atpA (A-type ATP synthase subunit A), Methanococcus maripaludis [Q6LYE7]

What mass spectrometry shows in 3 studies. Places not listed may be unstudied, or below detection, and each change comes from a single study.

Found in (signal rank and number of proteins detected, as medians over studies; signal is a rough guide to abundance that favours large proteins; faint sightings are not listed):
- cultured cells  no. 11 of 730 (3 studies, 10 to 61)
- cultured cells (Methanococcus maripaludis with Desulfovibrio vulgaris)  no. 340 of 3000 (1 study)

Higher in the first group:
- HR2 coculture sample 300 vs ancestral coculture [syntrophic coculture of Methanococcus maripaludis and Desulfovibrio vulgaris]: 2.5-fold (n=5)
- HR2 coculture sample 1000 vs ancestral coculture [syntrophic coculture of Methanococcus maripaludis and Desulfovibrio vulgaris]: 2.1-fold (n=5)